**Proteins co-immunoprecipitated with endogenous Protrudin from crosslinked human HCT116 colon cancer cells**

Protrudin (ZFYVE27) is an ER membrane protein that binds VAP proteins and Rab7 and helps move late endosomes by handing kinesin-1 to them at ER–endosome contact sites. Human HCT116 colorectal carcinoma cells were crosslinked with DSP to preserve transient associations. Endogenous Protrudin was then immunoprecipitated and compared with a mock pull-down that had no antibody.

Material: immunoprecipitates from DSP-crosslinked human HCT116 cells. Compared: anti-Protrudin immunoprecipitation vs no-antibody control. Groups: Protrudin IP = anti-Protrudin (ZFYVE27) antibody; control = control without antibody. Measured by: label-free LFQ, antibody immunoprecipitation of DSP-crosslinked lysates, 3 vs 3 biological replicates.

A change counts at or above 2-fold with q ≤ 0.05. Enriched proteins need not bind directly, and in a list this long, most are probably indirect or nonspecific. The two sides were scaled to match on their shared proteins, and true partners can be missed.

Of 1688 proteins compared, 310 were enriched.

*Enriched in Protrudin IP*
gene	protein name	factor	q
OSBPL3	Oxysterol-binding protein-related protein 3	83-fold	2e-06
OSBP	Oxysterol-binding protein 1	53-fold	7e-05
OSBPL8	Oxysterol-binding protein-related protein 8	42-fold	6e-05
VAPB	Vesicle-associated membrane protein-associated protein B/C	24-fold	0.0003
PLOD1	Procollagen-lysine,2-oxoglutarate 5-dioxygenase 1	22-fold	6e-05
FAT1	Protocadherin Fat 1	20-fold	0.0002
COPA	Coatomer subunit alpha	20-fold	0.0001
ESYT1	Extended synaptotagmin-1	17-fold	0.0001
ACBD5	Acyl-CoA-binding domain-containing protein 5	16-fold	0.01
VCL	Vinculin	15-fold	0.0004
NFXL1	NF-X1-type zinc finger protein NFXL1	15-fold	0.0005
STIM1	Stromal interaction molecule 1	15-fold	0.0002
SRPRA	Signal recognition particle receptor subunit alpha	14-fold	0.0002
NAP1L1	Nucleosome assembly protein 1-like 1	13-fold	0.003
ESYT2	Extended synaptotagmin-2	13-fold	0.0003
MYH10	Myosin-10	11-fold	0.004
KTN1	Kinectin	11-fold	0.0002
BNIP1	Vesicle transport protein SEC20	10-fold	0.003
SCFD1	Sec1 family domain-containing protein 1	9.9-fold	0.0006
EIF3L	Eukaryotic translation initiation factor 3 subunit L	9.6-fold	0.0005
PRKAR1A	cAMP-dependent protein kinase type I-alpha regulatory subunit	9.4-fold	0.0002
PEX6	Peroxisomal ATPase PEX6	9.2-fold	0.003
BAG2	BAG family molecular chaperone regulator 2	9.2-fold	0.005
CTPS1	CTP synthase 1	9.1-fold	0.0003
PNPLA6	Patatin-like phospholipase domain-containing protein 6	8.9-fold	0.0006
BCAP31	B-cell receptor-associated protein 31	8.8-fold	0.001
UFL1	E3 UFM1-protein ligase 1	8.8-fold	0.0002
CEP170	Centrosomal protein of 170 kDa	8.8-fold	0.0003
INF2	Inverted formin-2	8.1-fold	0.0005
VAPA	Vesicle-associated membrane protein-associated protein A	7.9-fold	0.0005
HSP90AB2P	Putative heat shock protein HSP 90-beta 2	7.8-fold	0.02
WDHD1	WD repeat and HMG-box DNA-binding protein 1	7.6-fold	0.002
COPB2	Coatomer subunit beta'	6.8-fold	0.0008
AKAP11	A-kinase anchor protein 11	6.8-fold	0.002
ACTR1A	Alpha-centractin	6.7-fold	0.002
SEPTIN7	Septin-7	6.6-fold	0.006
MRPL11	Large ribosomal subunit protein uL11m	6.6-fold	0.02
PHRF1	PHD and RING finger domain-containing protein 1	5.9-fold	0.002
SRP54	Signal recognition particle subunit SRP54	5.9-fold	0.002
RTN4	Reticulon-4	5.8-fold	0.001
NUDT19	Acyl-coenzyme A diphosphatase NUDT19	5.8-fold	0.006
HOOK1	Protein Hook homolog 1	5.6-fold	0.009
EEF1B2	Elongation factor 1-beta	5.6-fold	0.003
MVP	Major vault protein	5.6-fold	0.0005
DDRGK1	DDRGK domain-containing protein 1	5.5-fold	0.001
DNAJB11	DnaJ homolog subfamily B member 11	5.4-fold	0.002
ALDH18A1	Delta-1-pyrroline-5-carboxylate synthase	5.4-fold	0.005
NFKB2	Nuclear factor NF-kappa-B p100 subunit	5.2-fold	0.0004
PSMD11	26S proteasome non-ATPase regulatory subunit 11	5.2-fold	0.006
CSDE1	Cold shock domain-containing protein E1	5.2-fold	0.002
C1QBP	Complement component 1 Q subcomponent-binding protein, mitochondrial	5.1-fold	0.004
SPTLC1	Serine palmitoyltransferase 1	5.1-fold	0.002
ATP13A1	Endoplasmic reticulum transmembrane helix translocase	5-fold	0.004
EIF3D	Eukaryotic translation initiation factor 3 subunit D	5-fold	0.003
HSD17B4	Peroxisomal multifunctional enzyme type 2	4.9-fold	0.005
CPD	Carboxypeptidase D	4.9-fold	0.004
RAB7A	Ras-related protein Rab-7a	4.9-fold	0.002
TLN1	Talin-1	4.9-fold	0.004
PTPN1	Tyrosine-protein phosphatase non-receptor type 1	4.9-fold	0.002
RAB14	Ras-related protein Rab-14	4.8-fold	0.003
COLGALT1	Procollagen galactosyltransferase 1	4.8-fold	0.0004
EIF3K	Eukaryotic translation initiation factor 3 subunit K	4.7-fold	0.002
PABPC4	Polyadenylate-binding protein 4	4.7-fold	0.003
AFG2A	ATPase family gene 2 protein homolog A	4.7-fold	0.003
CKAP4	Cytoskeleton-associated protein 4	4.6-fold	0.002
SEC22B	Vesicle-trafficking protein SEC22b	4.6-fold	0.004
LRRC59	Leucine-rich repeat-containing protein 59	4.5-fold	0.02
C19orf25	UPF0449 protein C19orf25	4.5-fold	0.002
CAPZA2	F-actin-capping protein subunit alpha-2	4.5-fold	0.02
SEPTIN11	Septin-11	4.5-fold	0.002
CIAO2B	Cytosolic iron-sulfur assembly component 2B	4.4-fold	0.03
ACO1	Cytoplasmic aconitate hydratase	4.4-fold	0.01
LMAN1	Protein ERGIC-53	4.4-fold	0.0009
RPN2	Dolichyl-diphosphooligosaccharide--protein glycosyltransferase subunit 2	4.4-fold	0.03
ETF1	Eukaryotic peptide chain release factor subunit 1	4.4-fold	0.03
VWA8	von Willebrand factor A domain-containing protein 8	4.3-fold	0.04
RAB6A	Ras-related protein Rab-6A	4.3-fold	0.002
ERLIN1	Erlin-1	4.3-fold	0.002
SRP68	Signal recognition particle subunit SRP68	4.3-fold	0.001
ITGB4	Integrin beta-4	4.2-fold	0.0008
VPS35	Vacuolar protein sorting-associated protein 35	4.2-fold	0.002
SRP72	Signal recognition particle subunit SRP72	4.2-fold	0.003
WASF2	Actin-binding protein WASF2	4.1-fold	0.01
LRPPRC	Leucine-rich PPR motif-containing protein, mitochondrial	4.1-fold	0.004
DCTN1	Dynactin subunit 1	4-fold	0.002
SARS1	Serine--tRNA ligase, cytoplasmic	4-fold	0.02
EIF3C/EIF3CL	Eukaryotic translation initiation factor 3 subunit C	3.9-fold	0.002
STRAP	Serine-threonine kinase receptor-associated protein	3.9-fold	0.003
SH3GL1	Endophilin-A2	3.9-fold	0.001
CKAP5	Cytoskeleton-associated protein 5	3.8-fold	0.002
ARHGEF7	Rho guanine nucleotide exchange factor 7	3.8-fold	0.02
DYNC1H1	Cytoplasmic dynein 1 heavy chain 1	3.8-fold	0.002
MRPL2	Large ribosomal subunit protein uL2m	3.8-fold	0.02
MYH9	Myosin-9	3.8-fold	0.002
FASN	Fatty acid synthase	3.7-fold	0.003
QARS1	Glutamine--tRNA ligase	3.7-fold	0.003
ARCN1	Coatomer subunit delta	3.7-fold	0.002
CAPN2	Calpain-2 catalytic subunit	3.7-fold	0.01
KIF5B	Kinesin-1 heavy chain	3.6-fold	0.002
BRAT1	Integrator complex assembly factor BRAT1	3.6-fold	0.004
EIF3G	Eukaryotic translation initiation factor 3 subunit G	3.6-fold	0.004
IARS1	Isoleucine--tRNA ligase, cytoplasmic	3.5-fold	0.002
MFN2	Mitofusin-2	3.5-fold	0.004
EIF4G1	Eukaryotic translation initiation factor 4 gamma 1	3.5-fold	0.003
CAPZA1	F-actin-capping protein subunit alpha-1	3.5-fold	0.01
RUFY1	RUN and FYVE domain-containing protein 1	3.5-fold	0.004
GCN1	Stalled ribosome sensor GCN1	3.5-fold	0.004
P4HA1	Prolyl 4-hydroxylase subunit alpha-1	3.5-fold	0.005
CYFIP1/CYFIP2	Cytoplasmic FMR1-interacting protein 1	3.4-fold	0.002
TXLNA	Alpha-taxilin	3.4-fold	0.007
CANX	Calnexin	3.4-fold	0.002
SEPTIN2	Septin-2	3.4-fold	0.003
GSPT1	Eukaryotic peptide chain release factor GTP-binding subunit ERF3A	3.3-fold	0.006
ERP29	Endoplasmic reticulum resident protein 29	3.3-fold	0.02
WFS1	Wolframin	3.3-fold	0.003
UBR4	E3 ubiquitin-protein ligase UBR4	3.2-fold	0.004
PRDX4	Peroxiredoxin-4	3.2-fold	0.006
CKB	Creatine kinase B-type	3.2-fold	0.04
DCTN2	Dynactin subunit 2	3.2-fold	0.003
NAA15	N-alpha-acetyltransferase 15, NatA auxiliary subunit	3.2-fold	0.02
RRM1	Ribonucleoside-diphosphate reductase large subunit	3.1-fold	0.01
VCP	Transitional endoplasmic reticulum ATPase	3.1-fold	0.002
EEF1G	Elongation factor 1-gamma	3.1-fold	0.003
AAAS	Aladin	3.1-fold	0.009
REEP4	Receptor expression-enhancing protein 4	3.1-fold	0.007
PABPC1/PABPC3	Polyadenylate-binding protein 1	3.1-fold	0.007
GEMIN5	Gem-associated protein 5	3-fold	0.005
DYNC1LI1	Cytoplasmic dynein 1 light intermediate chain 1	3-fold	0.008
ATL3	Atlastin-3	3-fold	0.02
COPG1	Coatomer subunit gamma-1	3-fold	0.002
FLNB	Filamin-B	3-fold	0.006
PRKCSH	Glucosidase 2 subunit beta	3-fold	0.009
CALR	Calreticulin	3-fold	0.009
ARPC2	Actin-related protein 2/3 complex subunit 2	3-fold	0.006
ARL6IP5	PRA1 family protein 3	3-fold	0.02
UBE2O	(E3-independent) E2 ubiquitin-conjugating enzyme	3-fold	0.01
HECTD1	E3 ubiquitin-protein ligase HECTD1	2.9-fold	0.01
CORO1B	Coronin-1B	2.9-fold	0.007
ARPC4	Actin-related protein 2/3 complex subunit 4	2.9-fold	0.02
CD2AP	CD2-associated protein	2.9-fold	0.007
ENAH	Protein enabled homolog	2.9-fold	0.01
UBA6	Ubiquitin-like modifier-activating enzyme 6	2.9-fold	0.02
ASPH	Aspartyl/asparaginyl beta-hydroxylase	2.9-fold	0.004
KLC1	Kinesin light chain 1	2.8-fold	0.006
CLPX	ATP-dependent clpX-like chaperone, mitochondrial	2.8-fold	0.02
EIF3I	Eukaryotic translation initiation factor 3 subunit I	2.8-fold	0.006
EPS8L2	Epidermal growth factor receptor kinase substrate 8-like protein 2	2.8-fold	0.008
UNC45A	Protein unc-45 homolog A	2.8-fold	0.02
DDOST	Dolichyl-diphosphooligosaccharide--protein glycosyltransferase 48 kDa subunit	2.8-fold	0.02
DCTN3	Dynactin subunit 3	2.8-fold	0.008
BAG6	Large proline-rich protein BAG6	2.8-fold	0.003
ACTR3	Actin-related protein 3	2.8-fold	0.007
DARS1	Aspartate--tRNA ligase, cytoplasmic	2.8-fold	0.003
AHNAK	Neuroblast differentiation-associated protein AHNAK	2.8-fold	0.01
RCN1	Reticulocalbin-1	2.7-fold	0.01
ATP5F1B	ATP synthase F(1) complex subunit beta, mitochondrial	2.7-fold	0.01
USP10	Ubiquitin carboxyl-terminal hydrolase 10	2.7-fold	0.02
UBQLN1	Ubiquilin-1	2.7-fold	0.02
PPP2CA/PPP2CB	Serine/threonine-protein phosphatase 2A catalytic subunit alpha isoform	2.7-fold	0.05
RANBP1	Ran-specific GTPase-activating protein	2.7-fold	0.009
RUVBL1	RuvB-like 1	2.7-fold	0.004
HSP90B1	Endoplasmin	2.7-fold	0.003
ITGB1	Integrin beta-1	2.7-fold	0.02
CCDC47	PAT complex subunit CCDC47	2.7-fold	0.004
GFPT1	Glutamine--fructose-6-phosphate aminotransferase [isomerizing] 1	2.7-fold	0.02
DNAAF5	Dynein axonemal assembly factor 5	2.7-fold	0.008
RBBP4	Histone-binding protein RBBP4	2.6-fold	0.01
EPPK1	Epiplakin	2.6-fold	0.02
NUFIP2	FMR1-interacting protein NUFIP2	2.6-fold	0.02
UQCRC1	Cytochrome b-c1 complex subunit 1, mitochondrial	2.6-fold	0.03
TRIM47	E3 ubiquitin-protein ligase TRIM47	2.6-fold	0.009
EEF1D	Elongation factor 1-delta	2.6-fold	0.008
EFTUD2	116 kDa U5 small nuclear ribonucleoprotein component	2.6-fold	0.04
RARS1	Arginine--tRNA ligase, cytoplasmic	2.6-fold	0.005
ARHGEF1	Rho guanine nucleotide exchange factor 1	2.6-fold	0.02
RRBP1	Ribosome-binding protein 1	2.6-fold	0.01
PSMC4	26S proteasome regulatory subunit 6B	2.5-fold	0.008
PKN2	Serine/threonine-protein kinase N2	2.5-fold	0.02
TRAP1	Heat shock protein 75 kDa, mitochondrial	2.5-fold	0.007
ATP6V1A	V-type proton ATPase catalytic subunit A	2.5-fold	0.01
NOC2L	Nucleolar complex protein 2 homolog	2.5-fold	0.03
PRRC2A	Protein PRRC2A	2.5-fold	0.02
ACSL5	Long-chain-fatty-acid--CoA ligase 5	2.5-fold	0.009
MRPL49	Large ribosomal subunit protein mL49	2.5-fold	0.01
EIF5B	Eukaryotic translation initiation factor 5B	2.5-fold	0.04
TRIM25	E3 ubiquitin/ISG15 ligase TRIM25	2.5-fold	0.008
PDHA1	Pyruvate dehydrogenase E1 component subunit alpha, somatic form, mitochondrial	2.5-fold	0.007
IMPDH2	Inosine-5'-monophosphate dehydrogenase 2	2.5-fold	0.02
ACSL3	Fatty acid CoA ligase Acsl3	2.5-fold	0.01
MYH14	Myosin-14	2.4-fold	0.006
ZC3H15	Zinc finger CCCH domain-containing protein 15	2.4-fold	0.02
FLNC	Filamin-C	2.4-fold	0.007
PSMD2	26S proteasome non-ATPase regulatory subunit 2	2.4-fold	0.009
VARS1	Valine--tRNA ligase	2.4-fold	0.007
EIF3E	Eukaryotic translation initiation factor 3 subunit E	2.4-fold	0.01
DDX6	Probable ATP-dependent RNA helicase DDX6	2.4-fold	0.01
AARS1	Alanine--tRNA ligase, cytoplasmic	2.4-fold	0.01
SNX5	Sorting nexin-5	2.4-fold	0.01
ATP6V1B2	V-type proton ATPase subunit B, brain isoform	2.4-fold	0.03
AFG2B	ATPase family gene 2 protein homolog B	2.4-fold	0.04
MRPL15	Large ribosomal subunit protein uL15m	2.4-fold	0.01
PXN	Paxillin	2.4-fold	0.008
TPD52L2	Tumor protein D54	2.3-fold	0.01
SORD	Sorbitol dehydrogenase	2.3-fold	0.006
PSME1	Proteasome activator complex subunit 1	2.3-fold	0.02
KLC2	Kinesin light chain 2	2.3-fold	0.02
CAD	Multifunctional protein CAD	2.3-fold	0.006
EIF3H	Eukaryotic translation initiation factor 3 subunit H	2.3-fold	0.01
ATXN2L	Ataxin-2-like protein	2.3-fold	0.02
ZMPSTE24	CAAX prenyl protease 1 homolog	2.3-fold	0.02
UQCRC2	Cytochrome b-c1 complex subunit 2, mitochondrial	2.3-fold	0.02
ANXA2/ANXA2P2	Annexin A2	2.3-fold	0.009
SNX1	Sorting nexin-1	2.3-fold	0.03
CCT8	T-complex protein 1 subunit theta	2.3-fold	0.006
CARS1	Cysteine--tRNA ligase, cytoplasmic	2.3-fold	0.03
CLTA	Clathrin light chain A	2.3-fold	0.02
PSMG1	Proteasome assembly chaperone 1	2.3-fold	0.04
HLA-C	HLA class I histocompatibility antigen, C alpha chain	2.3-fold	0.007
SUN2	SUN domain-containing protein 2	2.2-fold	0.006
TBL2	Transducin beta-like protein 2	2.2-fold	0.008
MAPRE1	Microtubule-associated protein RP/EB family member 1	2.2-fold	0.009
SNX2	Sorting nexin-2	2.2-fold	0.007
LARS1	Leucine--tRNA ligase, cytoplasmic	2.2-fold	0.008
DNAJA2	DnaJ homolog subfamily A member 2	2.2-fold	0.02
HSP90AB1	Heat shock protein HSP 90-beta	2.2-fold	0.009
PDP1	[Pyruvate dehydrogenase [acetyl-transferring]]-phosphatase 1, mitochondrial	2.2-fold	0.02
PSME2	Proteasome activator complex subunit 2	2.1-fold	0.01
NARS1	Asparagine--tRNA ligase, cytoplasmic	2.1-fold	0.02
SPAG9	C-Jun-amino-terminal kinase-interacting protein 4	2.1-fold	0.01
ITPRID2	Protein ITPRID2	2.1-fold	0.03
AKAP12	A-kinase anchor protein 12	2.1-fold	0.009
PSME3	Proteasome activator complex subunit 3	2.1-fold	0.03
IRS1	Insulin receptor substrate 1	2.1-fold	0.02
PPP1CA	Serine/threonine-protein phosphatase PP1-alpha catalytic subunit	2.1-fold	0.05
NSF	Vesicle-fusing ATPase	2.1-fold	0.02
DNAJA1	DnaJ homolog subfamily A member 1	2.1-fold	0.02
EPRS1	Bifunctional glutamate/proline--tRNA ligase	2.1-fold	0.01
WDR1	WD repeat-containing protein 1	2.1-fold	0.02
ASNS	Asparagine synthetase [glutamine-hydrolyzing]	2.1-fold	0.01
EIF3B	Eukaryotic translation initiation factor 3 subunit B	2-fold	0.03
CCT5	T-complex protein 1 subunit epsilon	2-fold	0.02
EMD	Emerin	2-fold	0.01
PPP2R1A	Serine/threonine-protein phosphatase 2A 65 kDa regulatory subunit A alpha isoform	2-fold	0.01
CCT2	T-complex protein 1 subunit beta	2-fold	0.05
PSMD3	26S proteasome non-ATPase regulatory subunit 3	2-fold	0.02
MRPL18	Large ribosomal subunit protein uL18m	2-fold	0.02

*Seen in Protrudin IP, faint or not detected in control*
gene	name	replicates detected
PDZD8	PDZ domain-containing protein 8	3/3
ZFYVE27	Protrudin	3/3
CERT1	Ceramide transfer protein	3/3
BIRC6	Dual E2 ubiquitin-conjugating enzyme/E3 ubiquitin-protein ligase BIRC6	3/3
PITPNM1	Membrane-associated phosphatidylinositol transfer protein 1	3/3
CCDC186	Coiled-coil domain-containing protein 186	3/3
RAB3GAP1	Rab3 GTPase-activating protein catalytic subunit	3/3
ZBTB2	Zinc finger and BTB domain-containing protein 2	3/3
FNTA	Protein farnesyltransferase/geranylgeranyltransferase type-1 subunit alpha	3/3
RINT1	RAD50-interacting protein 1	3/3
NBAS	NBAS subunit of NRZ tethering complex	3/3
TRIM3	Tripartite motif-containing protein 3	3/3
STIM2	Stromal interaction molecule 2	3/3
ATF6	Cyclic AMP-dependent transcription factor ATF-6 alpha	3/3
ESRRA	Steroid hormone receptor ERR1	3/3
RAB3GAP2	Rab3 GTPase-activating protein non-catalytic subunit	3/3
REEP6	Receptor expression-enhancing protein 6	3/3
UBE4A	Ubiquitin conjugation factor E4 A	3/3
DNAJC21	DnaJ homolog subfamily C member 21	3/3
CALU	Calumenin	3/3
STX10	Syntaxin-10	3/3
USE1	Vesicle transport protein USE1	3/3
PROSER2	Proline and serine-rich protein 2	3/3
TRIM4	E3 ubiquitin-protein ligase TRIM4	3/3
SDF2L1	Stromal cell-derived factor 2-like protein 1	3/3
SRP19	Signal recognition particle 19 kDa protein	3/3
USP9X	Ubiquitin carboxyl-terminal hydrolase 9X	3/3
KPNA3	Importin subunit alpha-4	3/3
RAB2A	Ras-related protein Rab-2A	3/3
SHMT1	Serine hydroxymethyltransferase, cytosolic	3/3
MOSPD2	Motile sperm domain-containing protein 2	3/3
ANKLE2	Ankyrin repeat and LEM domain-containing protein 2	3/3
NFAT5	Nuclear factor of activated T-cells 5	3/3
ATL2	Atlastin-2	3/3
ATP5ME	ATP synthase F(0) complex subunit e, mitochondrial	3/3
VPS13C	Intermembrane lipid transfer protein VPS13C	3/3
TMEM131	Transmembrane protein 131	3/3
LRCH4	Leucine-rich repeat and calponin homology domain-containing protein 4	3/3
SEL1L	Protein sel-1 homolog 1	3/3
CDK5RAP3	CDK5 regulatory subunit-associated protein 3	3/3
EIF4E	Eukaryotic translation initiation factor 4E	3/3
SACM1L	Phosphatidylinositol-3-phosphatase SAC1	3/3
CYB5R3	NADH-cytochrome b5 reductase 3	3/3
ACTR1B	Beta-centractin	3/3
AIMP2	Aminoacyl tRNA synthase complex-interacting multifunctional protein 2	3/3
KLC3	Kinesin light chain 3	3/3
PON1	Serum paraoxonase/arylesterase 1	3/3
AFDN	Afadin	3/3
SPTLC2	Serine palmitoyltransferase 2	3/3
DHRS7	Dehydrogenase/reductase SDR family member 7	3/3
PARP4	Protein mono-ADP-ribosyltransferase PARP4	3/3
ARFGAP2	ADP-ribosylation factor GTPase-activating protein 2	3/3
ARPC5	Actin-related protein 2/3 complex subunit 5	3/3
CDKAL1	Threonylcarbamoyladenosine tRNA methylthiotransferase	3/3
KIF21A	Kinesin-like protein KIF21A	3/3
SEPTIN8	Septin-8	3/3
POR	NADPH--cytochrome P450 reductase	3/3
PSMD7	26S proteasome non-ATPase regulatory subunit 7	3/3
CAVIN1	Caveolae-associated protein 1	3/3
SH3GLB2	Endophilin-B2	3/3
KCMF1	E3 ubiquitin-protein ligase KCMF1	3/3
DOCK6	Dedicator of cytokinesis protein 6	3/3
ROCK2	Rho-associated protein kinase 2	3/3
FH	Fumarate hydratase, mitochondrial	3/3

PDZD8 was detected only with the Protrudin antibody, together with kinesin light chain 3, the VAP receptor VAPB and many proteins that bind VAP through FFAT motifs, including OSBP, OSBPL3, ACBD5, CERT1 and PITPNM1. The ER lipid-transfer protein OSBPL8 was also enriched. Because the control had no antibody, some enriched proteins may reflect antibody cross-reactivity. The crosslinker can also capture indirect partners, so not every enriched protein need bind Protrudin directly.